# Whole-cell proteome of yeast under PSD1-induced mitochondrial import stress versus unstressed

Overexpressing the mitochondrial phosphatidylserine decarboxylase PSD1 clogs mitochondrial protein import, and yeast respond with the mitoCPR, a Pdr3-driven transcriptional program. W303 yeast carrying V5-tagged Pdr3 were compared after 4 hours of PSD1 overexpression against empty-vector cells grown the same way.

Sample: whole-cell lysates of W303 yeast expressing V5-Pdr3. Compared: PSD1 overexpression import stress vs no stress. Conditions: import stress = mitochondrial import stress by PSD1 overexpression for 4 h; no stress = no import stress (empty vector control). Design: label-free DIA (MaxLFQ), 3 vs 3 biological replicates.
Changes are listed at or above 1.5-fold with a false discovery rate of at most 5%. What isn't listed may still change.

Of 3940 proteins tested, 72 were higher and 36 lower in “import stress” than in “no stress”.

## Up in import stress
PSD1 Phosphatidylserine decarboxylase proenzyme 1, mitochondrial — 46x, 3/3 agree
TMA10 Translation machinery-associated protein 10 — 5x, 3/3 agree
BDH2 Probable diacetyl reductase [(R)-acetoin forming] 2 — 4.8x, 3/3 agree
PUT1 Proline dehydrogenase, mitochondrial — 3.3x, 3/3 agree
PDR15 ATP-dependent permease PDR15 — 3.1x, 3/3 agree
SIC1 Protein SIC1 — 2.7x, 3/3 agree
RSB1 Sphingoid long-chain base transporter RSB1 — 2.4x, 3/3 agree
GRE2 NADPH-dependent methylglyoxal reductase GRE2 — 2.2x, 3/3 agree
YHR138C Uncharacterized protein YHR138C — 2.1x, 3/3 agree
YNL195C Uncharacterized protein YNL195C — 2.1x, 3/3 agree
YLR271W Uncharacterized protein YLR271W — 2x, 3/3 agree
ADE17 Bifunctional purine biosynthesis protein ADE17 — 2x, 3/3 agree
ATG31 Autophagy-related protein 31 — 2x, 3/3 agree
AAD16 Putative aryl-alcohol dehydrogenase AAD16 — 2x, 3/3 agree
ICT1 1-acylglycerol-3-phosphate O-acyltransferase ICT1 — 1.9x, 3/3 agree
PET10 Protein PET10 — 1.9x, 3/3 agree
MMR1 Mitochondrial MYO2 receptor-related protein 1 — 1.9x, 3/3 agree
GIP2 GLC7-interacting protein 2 — 1.8x, 3/3 agree
GPA1 Guanine nucleotide-binding protein alpha-1 subunit — 1.8x, 3/3 agree
SNO1 Pyridoxal 5'-phosphate synthase subunit SNO1 — 1.8x, 3/3 agree
TDA1 Serine/threonine-protein kinase TDA1 — 1.8x, 3/3 agree
YNR034W-A Uncharacterized protein YNR034W-A — 1.8x, 3/3 agree
FUS3 Mitogen-activated protein kinase FUS3 — 1.8x, 3/3 agree
YMR102C WD repeat-containing protein YMR102C — 1.8x, 3/3 agree
VPS51 Vacuolar protein sorting-associated protein 51 — 1.8x, 3/3 agree
YIL055C Uncharacterized protein YIL055C — 1.8x, 3/3 agree
HSP104 Heat shock protein 104 — 1.7x, 3/3 agree
YGP1 Protein YGP1 — 1.7x, 3/3 agree
RTN2 Reticulon-like protein 2 — 1.7x, 3/3 agree
YOR389W Uncharacterized protein YOR389W — 1.7x, 3/3 agree
YDL183C Uncharacterized protein YDL183C — 1.7x, 2/2 agree
UTH1 Probable secreted beta-glucosidase UTH1 — 1.7x, 3/3 agree
PST1 Cell wall mannoprotein PST1 — 1.7x, 3/3 agree
IMA5 Oligo-1,6-glucosidase IMA5 — 1.7x, 3/3 agree
PDR5 Pleiotropic ABC efflux transporter of multiple drugs — 1.7x, 3/3 agree
TY1B-MR1 Transposon Ty1-MR1 Gag-Pol polyprotein — 1.7x, 3/3 agree
RTC3 Restriction of telomere capping protein 3 — 1.6x, 3/3 agree
SSA4 Heat shock protein SSA4 — 1.6x, 3/3 agree
HBT1 Protein HBT1 — 1.6x, 3/3 agree
TFS1 Carboxypeptidase Y inhibitor — 1.6x, 3/3 agree
TMA17 Translation machinery-associated protein 17 — 1.6x, 3/3 agree
HSP82 ATP-dependent molecular chaperone HSP82 — 1.6x, 3/3 agree
MSC1 Meiotic sister chromatid recombination protein 1 — 1.6x, 3/3 agree
SSE2 Heat shock protein homolog SSE2 — 1.6x, 3/3 agree
DCS2 Inactive diphosphatase DCS2 — 1.6x, 3/3 agree
ATG8 Autophagy-related protein 8 — 1.6x, 3/3 agree
SRX1 Sulfiredoxin — 1.6x, 3/3 agree
ARI1 NADPH-dependent aldehyde reductase ARI1 — 1.6x, 3/3 agree
ATG36 Autophagy-related protein 36 — 1.6x, 3/3 agree
YGR201C Putative elongation factor 1 gamma homolog — 1.6x, 3/3 agree
DAK2 Dihydroxyacetone kinase 2 — 1.6x, 3/3 agree
TMC1 AN1-type zinc finger protein TMC1 — 1.6x, 3/3 agree
IZH2 ADIPOR-like receptor IZH2 — 1.6x, 3/3 agree
EMP46 Protein EMP46 — 1.6x, 3/3 agree
PIB1 E3 ubiquitin-protein ligase PIB1 — 1.6x, 3/3 agree
MET2 Homoserine O-acetyltransferase — 1.6x, 3/3 agree
OPI10 Protein OPI10 — 1.6x, 3/3 agree
YDR415C Probable aminopeptidase YDR415C — 1.6x, 3/3 agree
PGM2 Phosphoglucomutase 2 — 1.5x, 3/3 agree
YDR391C Uncharacterized protein YDR391C — 1.5x, 3/3 agree
YDR262W FAS1 domain-containing protein YDR262W — 1.5x, 3/3 agree
SNQ2 Protein SNQ2 — 1.5x, 3/3 agree
FYV10 GID complex subunit 9 — 1.5x, 3/3 agree
HSP33/SNO4/HSP32 Probable glutathione-independent glyoxalase HSP33 — 1.5x, 3/3 agree
SSA1 Heat shock protein SSA1 — 1.5x, 3/3 agree
STR3 Cystathionine beta-lyase — 1.5x, 3/3 agree
SNZ1 Pyridoxal 5'-phosphate synthase subunit SNZ1 — 1.5x, 3/3 agree
GUD1 Probable guanine deaminase — 1.5x, 3/3 agree
HSP31 Glutathione-independent glyoxalase HSP31 — 1.5x, 3/3 agree
NQM1 Transaldolase NQM1 — 1.5x, 3/3 agree
YOR1 Oligomycin resistance ATP-dependent permease YOR1 — 1.5x, 3/3 agree
GPX1 Glutathione peroxidase-like peroxiredoxin 1 — 1.5x, 3/3 agree

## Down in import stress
TNA1 High-affinity nicotinic acid transporter — 2.4x, 2/2 agree
HAP4 Transcriptional activator HAP4 — 2.3x, 2/2 agree
INO1 Inositol-3-phosphate synthase — 2.2x, 3/3 agree
YJL133C-A Uncharacterized protein YJL133C-A — 2.1x, 3/3 agree
REP2 Partitioning protein REP2 — 2.1x, 3/3 agree
MRX6 MIOREX complex component 6 — 2.1x, 2/2 agree
PTR2 Peptide transporter PTR2 — 2x, 3/3 agree
JEN1 Carboxylic acid transporter protein homolog — 2x, 3/3 agree
FET4 Low-affinity Fe(2+) transport protein — 2x, 3/3 agree
YHR033W Uncharacterized protein YHR033W — 1.9x, 3/3 agree
FUI1 Uridine permease — 1.8x, 3/3 agree
YDR115W Large ribosomal subunit protein bL34m — 1.8x, 3/3 agree
YIA6 Mitochondrial nicotinamide adenine dinucleotide transporter 1 — 1.8x, 2/2 agree
YMR122W-A Uncharacterized endoplasmic reticulum membrane protein YMR122W-A — 1.8x, 3/3 agree
REP1 Partitioning protein REP1 — 1.8x, 3/3 agree
ITR1 Myo-inositol transporter 1 — 1.7x, 3/3 agree
DIP5 Dicarboxylic amino acid permease — 1.7x, 3/3 agree
NOB1 20S-pre-rRNA D-site endonuclease NOB1 — 1.7x, 3/3 agree
TY1B-OR Transposon Ty1-OR Gag-Pol polyprotein — 1.6x, 3/3 agree
DOT6 Transcriptional regulatory protein DOT6 — 1.6x, 3/3 agree
HNM1 Choline transporter — 1.6x, 3/3 agree
CYC2 Cytochrome c mitochondrial import factor CYC2 — 1.6x, 3/3 agree
LIP5 Lipoyl synthase, mitochondrial — 1.6x, 3/3 agree
SAM3 S-adenosylmethionine permease SAM3 — 1.6x, 3/3 agree
QCR7 Cytochrome b-c1 complex subunit 7, mitochondrial — 1.6x, 3/3 agree
CYC1 Cytochrome c isoform 1 — 1.6x, 3/3 agree
SDA1 Protein SDA1 — 1.6x, 3/3 agree
SMF2 Manganese transporter SMF2 — 1.6x, 3/3 agree
YHM2 Citrate/oxoglutarate carrier protein — 1.5x, 3/3 agree
ENA1 Sodium/potassium exporting P-type ATPase 1 — 1.5x, 3/3 agree
CUE4 CUE domain-containing protein CUE4 — 1.5x, 3/3 agree
QCR9 Cytochrome b-c1 complex subunit 9, mitochondrial — 1.5x, 3/3 agree
RIM2 Mitochondrial pyrimidine nucleotide transporter RIM2 — 1.5x, 3/3 agree
PDR3 Transcription factor PDR3 — 1.5x, 3/3 agree
TMA46 Translation machinery-associated protein 46 — 1.5x, 3/3 agree
CIT2 Citrate synthase, peroxisomal — 1.5x, 3/3 agree

PSD1 itself rises most, confirming induction, and the Pdr3 target ABC transporter PDR15 and the stress-related reductases GRE2 and AAD16 also rise. Respiratory proteins such as the activator HAP4, cytochrome c CYC1 and QCR7 are modestly lower.